Lman2 Vesicular integral-membrane protein VIP36 isoform X1 in Mesocricetus auratus

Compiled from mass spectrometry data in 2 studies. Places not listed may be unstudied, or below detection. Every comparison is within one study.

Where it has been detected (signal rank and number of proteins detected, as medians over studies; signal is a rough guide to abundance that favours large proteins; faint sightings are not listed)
- BHK-21 cells | #570 of 7000 (1 study)
- inferior colliculus | #2800 of 5000 (1 study)

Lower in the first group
- 4 °C cold exposure vs 37 °C, in hamster BHK-21 fibroblast cells: 1.4× (n=4)